== Proteins co-purifying with FLAG-tagged TOMM22 from crosslinked human HEK293T mitochondria ==

TOMM22 is a receptor subunit of the TOM complex, the outer mitochondrial membrane translocase through which most mitochondrial proteins enter the organelle. Mitochondria isolated from HEK293T cells expressing FLAG-tagged TOMM22 or an empty vector were treated with the membrane-permeable, amine-reactive crosslinker tBu-PhoX. This was done to stabilize transient or labile contacts before digitonin solubilization and anti-FLAG purification. The comparison is against crosslinked empty-vector pull-downs.

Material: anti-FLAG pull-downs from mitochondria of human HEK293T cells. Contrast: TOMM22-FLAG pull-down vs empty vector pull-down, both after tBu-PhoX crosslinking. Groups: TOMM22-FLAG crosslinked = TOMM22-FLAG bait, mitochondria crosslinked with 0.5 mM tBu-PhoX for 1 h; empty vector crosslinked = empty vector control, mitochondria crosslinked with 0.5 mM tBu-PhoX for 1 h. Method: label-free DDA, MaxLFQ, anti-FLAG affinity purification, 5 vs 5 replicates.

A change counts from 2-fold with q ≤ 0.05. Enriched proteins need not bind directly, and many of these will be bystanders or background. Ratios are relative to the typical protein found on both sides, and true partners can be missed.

Of 1562 proteins compared, 348 were enriched.

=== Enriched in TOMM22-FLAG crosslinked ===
Gene	Protein	Fold change	Replicates agreeing
TRABD	TraB domain-containing protein	92×	4/4
TOMM7	Mitochondrial import receptor subunit TOM7 homolog	77×	3/3
MTCH1	Mitochondrial carrier homolog 1	74×	3/3
TOMM5	Mitochondrial import receptor subunit TOM5 homolog	69×	5/5
TOMM6	Mitochondrial import receptor subunit TOM6 homolog	68×	5/5
BAK1	Bcl-2 homologous antagonist/killer	65×	2/2
CISD1	CDGSH iron-sulfur domain-containing protein 1	64×	2/2
TOMM40	Mitochondrial import receptor subunit TOM40 homolog	64×	5/5
SARM1	NAD(+) hydrolase SARM1	54×	2/2
TOMM70	Mitochondrial import receptor subunit TOM70	54×	5/5
FKBP8	Peptidyl-prolyl cis-trans isomerase FKBP8	54×	5/5
GDAP1	Ganglioside-induced differentiation-associated protein 1	46×	2/2
MTARC2	Mitochondrial amidoxime reducing component 2	44×	4/4
TDRKH	Tudor and KH domain-containing protein	43×	3/3
BAX	Apoptosis regulator BAX	43×	4/4
MFN1	Mitofusin-1	39×	4/4
ATAD1	Outer mitochondrial transmembrane helix translocase	39×	5/5
MGST3	Glutathione S-transferase 3, mitochondrial	37×	5/5
MTARC1	Mitochondrial amidoxime-reducing component 1	36×	5/5
VDAC3	Non-selective voltage-gated ion channel VDAC3	35×	5/5
VDAC1	Non-selective voltage-gated ion channel VDAC1	35×	5/5
EXD2	Exonuclease 3'-5' domain-containing protein 2	34×	3/3
TOMM22	Mitochondrial import receptor subunit TOM22 homolog	34×	5/5
GK	Glycerol kinase	31×	3/3
VDAC2	Non-selective voltage-gated ion channel VDAC2	31×	5/5
MAVS	Mitochondrial antiviral-signaling protein	31×	4/4
ACSL1	Long-chain-fatty-acid--CoA ligase 1	30×	4/4
COMTD1	Catechol O-methyltransferase domain-containing protein 1	29×	3/3
FUNDC1	FUN14 domain-containing protein 1	29×	3/3
MTCH2	Mitochondrial carrier homolog 2	29×	5/5
HK1	Hexokinase-1	28×	5/5
AKAP1	A-kinase anchor protein 1, mitochondrial	26×	4/4
DNAJC11	DnaJ homolog subfamily C member 11	25×	4/4
HSDL1	Inactive hydroxysteroid dehydrogenase-like protein 1	25×	3/3
CPT1A	Carnitine O-palmitoyltransferase 1, liver isoform	24×	5/5
MARCHF5	E3 ubiquitin-protein ligase MARCHF5	24×	4/4
MFN2	Mitofusin-2	23×	4/4
CYB5R1	NADH-cytochrome b5 reductase 1	23×	5/5
FUNDC2	FUN14 domain-containing protein 2	23×	3/3
SYNJ2BP	Synaptojanin-2-binding protein	22×	5/5
RAB24	Ras-related protein Rab-24	22×	3/3
MTX1	Metaxin-1	21×	5/5
RMDN3	Regulator of microtubule dynamics protein 3	21×	5/5
OPA1	Dynamin-like GTPase OPA1, mitochondrial	21×	5/5
TOMM20	Mitochondrial import receptor subunit TOM20 homolog	21×	5/5
MTX2	Metaxin-2	20×	4/4
RHOT2	Mitochondrial Rho GTPase 2	20×	5/5
MFF	Mitochondrial fission factor	20×	3/3
TMEM11	Transmembrane protein 11, mitochondrial	18×	5/5
ATAD3A	ATPase family AAA domain-containing protein 3A	18×	5/5
FIS1	Mitochondrial fission 1 protein	18×	4/4
DCAKD	Dephospho-CoA kinase domain-containing protein	17×	3/3
NME2	Nucleoside diphosphate kinase B	17×	5/5
ARMCX3	Armadillo repeat-containing X-linked protein 3	17×	3/3
CLNS1A	Methylosome subunit pICln	16×	2/2
ACSL4	Long-chain-fatty-acid--CoA ligase 4	16×	5/5
DNAJA1	DnaJ homolog subfamily A member 1	15×	5/5
ARMC1	Armadillo repeat-containing protein 1	14×	3/3
NT5C3A	Cytosolic 5'-nucleotidase 3A	14×	3/3
HSPA1A	Heat shock 70 kDa protein 1A	14×	5/5
SAMM50	Sorting and assembly machinery component 50 homolog	13×	5/5
OCIAD1	OCIA domain-containing protein 1	13×	5/5
PTRH2	Peptidyl-tRNA hydrolase 2, mitochondrial	13×	5/5
DHRS7B	Dehydrogenase/reductase SDR family member 7B	12×	3/3
IPO5	Importin-5	12×	4/4
DNAJA2	DnaJ homolog subfamily A member 2	12×	3/3
CHCHD3	MICOS complex subunit MIC19	12×	5/5
IMMT	MICOS complex subunit MIC60	12×	5/5
ELMOD2	ELMO domain-containing protein 2	11×	3/3
ELOB	Elongin-B	11×	3/3
STIP1	Stress-induced-phosphoprotein 1	11×	5/5
RDH14	Retinol dehydrogenase 14	11×	4/4
HSD17B7	3-keto-steroid reductase/17-beta-hydroxysteroid dehydrogenase 7	11×	2/2
UBXN4	UBX domain-containing protein 4	9.9×	2/2
TIMM13	Mitochondrial import inner membrane translocase subunit Tim13	9.9×	5/5
SCCPDH	Saccharopine dehydrogenase-like oxidoreductase	9.8×	5/5
ABCD3	ATP-binding cassette sub-family D member 3	9.7×	3/3
CYB5R3	NADH-cytochrome b5 reductase 3	9.5×	5/5
APOO	MICOS complex subunit MIC26	9.4×	4/4
TIMM8A	Mitochondrial import inner membrane translocase subunit Tim8 A	9×	4/4
TIMM8B	Mitochondrial import inner membrane translocase subunit Tim8 B	8.4×	5/5
APOOL	MICOS complex subunit MIC27	8.3×	3/3
HM13	Signal peptide peptidase	8.3×	5/5
HSPA1L	Heat shock 70 kDa protein 1-like	8.1×	3/3
RUVBL1	RuvB-like 1	8×	3/3
RMDN1	Regulator of microtubule dynamics protein 1	7.4×	4/4
ACSL3	Fatty acid CoA ligase Acsl3	7.4×	5/5
AGPS	Alkyldihydroxyacetonephosphate synthase, peroxisomal	7.4×	3/3
HSPA8	Heat shock cognate 71 kDa protein	7.3×	5/5
PTPN1	Tyrosine-protein phosphatase non-receptor type 1	7×	5/5
RAB5C	Ras-related protein Rab-5C	7×	5/5
RAB8A	Ras-related protein Rab-8A	6.9×	5/5
TIMM10B	Mitochondrial import inner membrane translocase subunit Tim10 B	6.8×	3/3
MICOS13	MICOS complex subunit MIC13	6.7×	5/5
COX17	Cytochrome c oxidase copper chaperone	6.5×	5/5
RUVBL2	RuvB-like 2	6.5×	4/4
RAB10	Ras-related protein Rab-10	6.4×	5/5
PRKAR2A	cAMP-dependent protein kinase type II-alpha regulatory subunit	6.4×	5/5
FAF2	FAS-associated factor 2	6.3×	5/5
CORO7	Coronin-7	6.3×	5/5
ST13	Hsc70-interacting protein	5.9×	5/5
AAAS	Aladin	5.7×	4/4
RHOG	Rho-related GTP-binding protein RhoG	5.7×	3/3
GNAS	Guanine nucleotide-binding protein G(s) subunit alpha isoforms short	5.6×	3/3
FAR1	Fatty acyl-CoA reductase 1	5.5×	3/3
CAD	Multifunctional protein CAD	5.4×	4/4
RAB5A	Ras-related protein Rab-5A	5.4×	3/3
RAB14	Ras-related protein Rab-14	5.1×	5/5
PITPNB	Phosphatidylinositol transfer protein beta isoform	5×	4/4
TSPO	Translocator protein	5×	5/5
COX11	Cytochrome c oxidase assembly protein COX11, mitochondrial	4.9×	2/2
GDPD1	Lysophospholipase D GDPD1	4.9×	2/2
SLC27A4	Long-chain fatty acid transport protein 4	4.8×	5/5
SFXN4	Sideroflexin-4	4.8×	5/5
YME1L1	ATP-dependent zinc metalloprotease YME1L1	4.8×	4/4
RAB21	Ras-related protein Rab-21	4.8×	5/5
SPCS2	Signal peptidase complex subunit 2	4.6×	5/5
CYB5B	Cytochrome b5 type B	4.6×	5/5
NEDD8	Ubiquitin-like protein NEDD8	4.6×	4/4
SLC30A9	Proton-coupled zinc antiporter SLC30A9, mitochondrial	4.6×	4/4
RAB7A	Ras-related protein Rab-7a	4.5×	5/5
FAM136A	Protein FAM136A	4.5×	5/5
MICU2	Calcium uptake protein 2, mitochondrial	4.5×	4/4
VIM	Vimentin	4.4×	5/5
SEC11A	Signal peptidase complex catalytic subunit SEC11A	4.4×	5/5
HSP90AB1	Heat shock protein HSP 90-beta	4.4×	5/5
CYCS	Cytochrome c	4.4×	5/5
GPD2	Glycerol-3-phosphate dehydrogenase, mitochondrial	4.3×	4/4
CMC1	COX assembly mitochondrial protein homolog	4.3×	5/5
RAB13	Ras-related protein Rab-13	4.3×	5/5
HSP90AA1	Heat shock protein HSP 90-alpha	4.2×	5/5
CCDC51	Mitochondrial potassium channel	4.2×	4/4
PRKACA	cAMP-dependent protein kinase catalytic subunit alpha	3.9×	3/3
TXNDC15	Thioredoxin domain-containing protein 15	3.9×	2/2
ATAD3B	ATPase family AAA domain-containing protein 3B	3.9×	4/5
TMEM126A	Transmembrane protein 126A	3.8×	2/2
PHGDH	D-3-phosphoglycerate dehydrogenase	3.7×	5/5
BCL2L13	Bcl-2-like protein 13	3.7×	5/5
TOMM40L	Mitochondrial import receptor subunit TOM40B	3.6×	3/3
SKP1	S-phase kinase-associated protein 1	3.6×	5/5
CNP	2',3'-cyclic-nucleotide 3'-phosphodiesterase	3.6×	5/5
RAB2B	Ras-related protein Rab-2B	3.6×	4/4
TUBA1C	Tubulin alpha-1C chain	3.5×	5/5
USP30	Ubiquitin carboxyl-terminal hydrolase 30	3.5×	2/2
TIMMDC1	Complex I assembly factor TIMMDC1, mitochondrial	3.5×	5/5
HSPA4	Heat shock 70 kDa protein 4	3.5×	2/2
LACTB	Serine beta-lactamase-like protein LACTB, mitochondrial	3.5×	3/3
TIMM22	Mitochondrial import inner membrane translocase subunit Tim22	3.4×	5/5
TUBA3C	Tubulin alpha-3C chain	3.4×	3/3
NDUFB6	NADH dehydrogenase [ubiquinone] 1 beta subcomplex subunit 6	3.4×	4/4
SPCS3	Signal peptidase complex subunit 3	3.4×	5/5
PSMC2	26S proteasome regulatory subunit 7	3.3×	2/2
FAM210B	Protein FAM210B, mitochondrial	3.3×	3/3
TMEM14C	Transmembrane protein 14C	3.2×	5/5
TMEM161A	Transmembrane protein 161A	3.2×	2/2
CACYBP	Calcyclin-binding protein	3.2×	2/2
PABPC4	Polyadenylate-binding protein 4	3.2×	3/3
ISYNA1	Inositol-3-phosphate synthase 1	3.2×	3/3
TMEM33	Transmembrane protein 33	3.2×	5/5
TUBA1A	Tubulin alpha-1A chain	3.1×	3/3
VAPA	Vesicle-associated membrane protein-associated protein A	3.1×	5/5
OXA1L	Mitochondrial inner membrane protein OXA1L	3.1×	3/3
ALDH3A2	Aldehyde dehydrogenase family 3 member A2	3.1×	5/5
PTGES2	Prostaglandin E synthase 2	3.1×	5/5
MPV17	Mitochondrial inner membrane protein Mpv17	3.1×	2/2
PHB1	Prohibitin 1	3×	5/5
CUX1	Homeobox protein cut-like 1	3×	2/2
SURF1	Surfeit locus protein 1	3×	2/2
PHB2	Prohibitin-2	3×	5/5
PABPC1	Polyadenylate-binding protein 1	3×	5/5
CDC42	Cell division control protein 42 homolog	3×	5/5
HAX1	HCLS1-associated protein X-1	3×	5/5
TUBA4A	Tubulin alpha-4A chain	2.9×	5/5
AK2	Adenylate kinase 2, mitochondrial	2.9×	5/5
TMUB1	Transmembrane and ubiquitin-like domain-containing protein 1	2.9×	3/3
TPD52L2	Tumor protein D54	2.9×	2/2
PGAM5	Serine/threonine-protein phosphatase PGAM5, mitochondrial	2.9×	5/5
PSMC3	26S proteasome regulatory subunit 6A	2.8×	2/2
TARDBP	TAR DNA-binding protein 43	2.8×	2/2
NDUFA8	NADH dehydrogenase [ubiquinone] 1 alpha subcomplex subunit 8	2.8×	5/5
RAB2A	Ras-related protein Rab-2A	2.8×	5/5
MGST1	Microsomal glutathione S-transferase 1	2.8×	5/5
ATXN10	Ataxin-10	2.8×	2/2
TUBB	Tubulin beta chain	2.8×	5/5
PRXL2A	Peroxiredoxin-like 2A	2.8×	3/3
HSD17B12	Very-long-chain 3-oxoacyl-CoA reductase	2.8×	5/5
MAIP1	m-AAA protease-interacting protein 1, mitochondrial	2.8×	4/4
LSS	Lanosterol synthase	2.8×	4/4
IRS4	Insulin receptor substrate 4	2.7×	3/3
AGK	Acylglycerol kinase, mitochondrial	2.7×	5/5
RHOA	Transforming protein RhoA	2.7×	5/5
TRIAP1	TP53-regulated inhibitor of apoptosis 1	2.7×	2/2
SLC35A4	SLC35A4 upstream open reading frame protein	2.6×	5/5
SLC25A25	Mitochondrial adenyl nucleotide antiporter SLC25A25	2.6×	3/3
PTPMT1	Phosphatidylglycerophosphatase and protein-tyrosine phosphatase 1	2.6×	3/3
ARL1	ADP-ribosylation factor-like protein 1	2.6×	3/3
LNPK	Endoplasmic reticulum junction formation protein lunapark	2.6×	2/2
RAB1B	Ras-related protein Rab-1B	2.6×	5/5
RAB18	Ras-related protein Rab-18	2.6×	4/4
MARS1	Methionine--tRNA ligase, cytoplasmic	2.6×	2/2
NDUFB2	NADH dehydrogenase [ubiquinone] 1 beta subcomplex subunit 2, mitochondrial	2.6×	3/3
NEFM	Neurofilament medium polypeptide	2.6×	5/5
TIMM29	Mitochondrial import inner membrane translocase subunit Tim29	2.6×	4/4
STOML2	Stomatin-like protein 2, mitochondrial	2.6×	5/5
CLPB	Mitochondrial disaggregase	2.6×	5/5
MIX23	Protein MIX23	2.6×	5/5
ERLIN2	Erlin-2	2.5×	5/5
POMK	Protein O-mannose kinase	2.5×	3/3
FDFT1	Squalene synthase	2.5×	3/3
TIMM10	Mitochondrial import inner membrane translocase subunit Tim10	2.5×	5/5
TUBB4A	Tubulin beta-4A chain	2.5×	5/5
TMEM38B	Trimeric intracellular cation channel type B	2.4×	2/2
TUBB4B	Tubulin beta-4B chain	2.4×	4/4
ECSIT	Evolutionarily conserved signaling intermediate in Toll pathway, mitochondrial	2.4×	3/3
UQCC3	Ubiquinol-cytochrome-c reductase complex assembly factor 3	2.4×	3/3
VAT1	Synaptic vesicle membrane protein VAT-1 homolog	2.4×	5/5
AFG3L2	Mitochondrial inner membrane m-AAA protease component AFG3L2	2.4×	5/5
RARS1	Arginine--tRNA ligase, cytoplasmic	2.4×	3/3
PCMT1	Protein-L-isoaspartate(D-aspartate) O-methyltransferase	2.4×	4/4
DNAJC19	Mitochondrial import inner membrane translocase subunit TIM14	2.3×	4/4
DHX15	ATP-dependent RNA helicase DHX15	2.3×	3/3
SLC25A19	Mitochondrial thiamine pyrophosphate carrier	2.3×	2/2
RAB35	Ras-related protein Rab-35	2.3×	4/4
PCYOX1L	Prenylcysteine oxidase 1-like	2.3×	3/3
RDH13	Retinol dehydrogenase 13	2.3×	4/4
VAPB	Vesicle-associated membrane protein-associated protein B/C	2.3×	5/5
TIMM17A	Mitochondrial import inner membrane translocase subunit Tim17-A	2.3×	5/5
CBR1	Carbonyl reductase [NADPH] 1	2.3×	2/2
RAB1A	Ras-related protein Rab-1A	2.3×	5/5
TIMM9	Mitochondrial import inner membrane translocase subunit Tim9	2.3×	5/5
VCL	Vinculin	2.3×	3/3
FNDC3A	Fibronectin type-III domain-containing protein 3A	2.3×	2/2
TMEM177	Transmembrane protein 177	2.2×	3/3
CLGN	Calmegin	2.2×	4/4
ILVBL	2-hydroxyacyl-CoA lyase 2	2.2×	5/5
C6orf120	UPF0669 protein C6orf120	2.2×	3/3
AIFM1	Apoptosis-inducing factor 1, mitochondrial	2.2×	5/5
NDUFAF4	NADH dehydrogenase [ubiquinone] 1 alpha subcomplex assembly factor 4	2.2×	5/5
TIMM17B	Mitochondrial import inner membrane translocase subunit Tim17-B	2.2×	4/4
TIMM23	Mitochondrial import inner membrane translocase subunit Tim23	2.2×	5/5
TMX2	Thioredoxin-related transmembrane protein 2	2.2×	3/3
ABCE1	ATP-binding cassette sub-family E member 1	2.2×	2/2
CDKAL1	Threonylcarbamoyladenosine tRNA methylthiotransferase	2.2×	2/2
PGRMC2	Membrane-associated progesterone receptor component 2	2.2×	5/5
TIMM50	Mitochondrial import inner membrane translocase subunit TIM50	2.2×	5/5
HCCS	Holocytochrome c-type synthase	2.2×	5/5
PSMD6	26S proteasome non-ATPase regulatory subunit 6	2.2×	2/2
NDUFB1	NADH dehydrogenase [ubiquinone] 1 beta subcomplex subunit 1	2.1×	4/4
COPG1	Coatomer subunit gamma-1	2.1×	3/3
STT3B	Dolichyl-diphosphooligosaccharide--protein glycosyltransferase subunit STT3B	2.1×	5/5
PSMD2	26S proteasome non-ATPase regulatory subunit 2	2.1×	3/3
RAP1B	Ras-related protein Rap-1b	2.1×	5/5
ADPGK	ADP-dependent glucokinase	2.1×	4/4
GNB4	Guanine nucleotide-binding protein subunit beta-4	2.1×	3/3
UBAC2	Ubiquitin-associated domain-containing protein 2	2.1×	2/2
FAM241A	Uncharacterized protein FAM241A	2×	2/2
RHBDD2	Rhomboid domain-containing protein 2	2×	3/3
ACLY	ATP-citrate synthase	2×	4/4

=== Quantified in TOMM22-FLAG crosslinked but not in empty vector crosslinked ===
Gene name	Name	Replicates detected
ABCB8	Mitochondrial potassium channel ATP-binding subunit	5/5
AGPAT5	1-acyl-sn-glycerol-3-phosphate acyltransferase epsilon	5/5
RHOT1	Mitochondrial Rho GTPase 1	5/5
NME3	Nucleoside diphosphate kinase 3	5/5
PLGRKT	Plasminogen receptor (KT)	5/5
BBC3	Bcl-2-binding component 3, isoforms 1/2	5/5
CCDC127	Coiled-coil domain-containing protein 127	5/5
GPAM	Glycerol-3-phosphate acyltransferase 1, mitochondrial	5/5
ARL10	ADP-ribosylation factor-like protein 10	5/5
VPS13A	Intermembrane lipid transfer protein VPS13A	5/5
BID	BH3-interacting domain death agonist	5/5
MTFR1L	Mitochondrial fission regulator 1-like	5/5
BCL2L11	Bcl-2-like protein 11	5/5
MAGED2	Melanoma-associated antigen D2	5/5
MTX3	Metaxin-3	5/5
CHCHD6	MICOS complex subunit MIC25	5/5
CUL2	Cullin-2	5/5
STX17	Syntaxin-17	5/5
SPCS1	Signal peptidase complex subunit 1	5/5
ZNF703	Zinc finger protein 703	5/5
ELOC	Elongin-C	5/5
MTFR1	Mitochondrial fission regulator 1	5/5
IGSF3	Immunoglobulin superfamily member 3	5/5
SEC13	Protein SEC13 homolog	4/5
RAB39B	Ras-related protein Rab-39B	5/5
RSPRY1	RING finger and SPRY domain-containing protein 1	5/5
HK2	Hexokinase-2	5/5
RANBP6	Ran-binding protein 6	5/5
SLC25A46	Mitochondrial outer membrane protein SLC25A46	5/5
MICOS10	MICOS complex subunit MIC10	5/5
ANGEL1	Protein angel homolog 1	5/5
MIEF1	Mitochondrial dynamics protein MIEF1	5/5
BCL2L2	Bcl-2-like protein 2	5/5
SPG7	Mitochondrial inner membrane m-AAA protease component paraplegin	5/5
DNAJB1	DnaJ homolog subfamily B member 1	5/5
MIGA1	Mitoguardin 1	5/5
FBXL4	F-box/LRR-repeat protein 4	5/5
GPX4	Phospholipid hydroperoxide glutathione peroxidase GPX4	5/5
CARD19	Caspase recruitment domain-containing protein 19	5/5
UBQLN1	Ubiquilin-1	5/5
NAP1L4	Nucleosome assembly protein 1-like 4	5/5
MTFR2	Mitochondrial fission regulator 2	5/5
SGTA	Small glutamine-rich tetratricopeptide repeat-containing protein alpha	5/5
ADCK1	AarF domain-containing protein kinase 1	5/5
RAB12	Ras-related protein Rab-12	5/5
BAG6	Large proline-rich protein BAG6	5/5
EIF4E	Eukaryotic translation initiation factor 4E	5/5
CMC2	COX assembly mitochondrial protein 2 homolog	5/5
RMDN2	Regulator of microtubule dynamics protein 2	5/5
ERBIN	Erbin	4/5
DNAJC7	DnaJ homolog subfamily C member 7	5/5
BNIP3	BCL2/adenovirus E1B 19 kDa protein-interacting protein 3	5/5
PEX14	Peroxisomal membrane protein PEX14	5/5
SH3GLB1	Endophilin-B1	5/5
MBTPS2	Membrane-bound transcription factor site-2 protease	5/5
MYO19	Unconventional myosin-XIX	5/5
SPART	Spartin	5/5
HSPBP1	Hsp70-binding protein 1	5/5
RBX1	E3 ubiquitin-protein ligase RBX1	5/5
GNPAT	Dihydroxyacetone phosphate acyltransferase	5/5
RAC3	Ras-related C3 botulinum toxin substrate 3	5/5
HSPA6	Heat shock 70 kDa protein 6	5/5
HINT3	Adenosine 5'-monophosphoramidase HINT3	5/5
ARMC10	Armadillo repeat-containing protein 10	5/5
OSBP	Oxysterol-binding protein 1	5/5
SAR1A	Small COPII coat GTPase SAR1A	4/5
ARFIP1	Arfaptin-1	5/5
PGS1	CDP-diacylglycerol--glycerol-3-phosphate 3-phosphatidyltransferase, mitochondrial	5/5
DYNLL1	Dynein light chain 1, cytoplasmic	4/5
TIMM21	Mitochondrial import inner membrane translocase subunit Tim21	5/5
FBL	rRNA 2'-O-methyltransferase fibrillarin	4/5
CEBPZOS	Protein CEBPZOS	5/5
SMC4	Structural maintenance of chromosomes protein 4	4/5
SNAP47	Synaptosomal-associated protein 47	5/5
CSE1L	Exportin-2	5/5
RANGAP1	Ran GTPase-activating protein 1	5/5
SNAP29	Synaptosomal-associated protein 29	4/5
XPO1	Exportin-1	4/5
BAG2	BAG family molecular chaperone regulator 2	4/5
RAB31	Ras-related protein Rab-31	5/5
PRKACB	cAMP-dependent protein kinase catalytic subunit beta	5/5
RAB8B	Ras-related protein Rab-8B	5/5
GET3	ATPase GET3	5/5
RFT1	Man(5)GlcNAc(2)-PP-dolichol translocation protein RFT1	5/5
RAB39A	Ras-related protein Rab-39A	5/5
ABCD1	ATP-binding cassette sub-family D member 1	5/5
METTL9	Protein-L-histidine N-pros-methyltransferase	4/5
USP33	Ubiquitin carboxyl-terminal hydrolase 33	5/5
RAB33B	Ras-related protein Rab-33B	5/5
TMEM126B	Complex I assembly factor TMEM126B, mitochondrial	5/5

The core TOM subunits are enriched along with the receptor TOMM70 and the outer-membrane extraction AAA-ATPase ATAD1. Several apoptosis regulators of the BCL-2 family also appear, including BAK1 and BAX, with BID, BBC3 and BCL2L11 detected only with the bait, as do VDAC1-3 and other outer-membrane proteins such as MFN1, MAVS and FKBP8. Crosslinking captures close neighbours in the membrane, so abundant outer-membrane proteins may be linked by proximity rather than by a direct functional interaction.